Title: Colon metabolite changes after Citrobacter rodentium infection in wild-type mice

Wild-type C57BL/6 mice were infected orally with Citrobacter rodentium, a natural mouse pathogen that attaches to the colonic epithelium and causes transmissible colonic hyperplasia and colitis. Their colons were taken 14 days later and compared with colons from naive mice using a targeted panel of polar metabolites.

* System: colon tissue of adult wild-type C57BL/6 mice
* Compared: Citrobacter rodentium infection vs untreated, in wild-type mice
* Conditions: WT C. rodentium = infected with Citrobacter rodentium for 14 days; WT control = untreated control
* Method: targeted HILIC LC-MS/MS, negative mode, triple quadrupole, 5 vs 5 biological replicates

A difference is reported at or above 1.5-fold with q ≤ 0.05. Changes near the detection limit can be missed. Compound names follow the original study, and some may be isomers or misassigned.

Of 37 compounds tested, 3 were higher and 2 lower in “WT C. rodentium” than in “WT control”.

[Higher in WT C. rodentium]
Glutathione disulfide: 2.5-fold, q=0.02; Aspartic acid: 2-fold, q=0.02; Citrulline: 1.6-fold, q=0.02.

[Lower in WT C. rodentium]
N-Acetylglycine: 2.6-fold, q=0.01; Inositol: 1.9-fold, q=0.01.

The rise in oxidized glutathione fits the oxidative stress of an inflamed, infected mucosa. Aspartate and citrulline also increase, which suggests changes in amino acid and nitrogen handling, possibly including arginine use by nitric oxide synthase. Oxidized glutathione, aspartate and citrulline also rise in infected Acod1-deficient colon.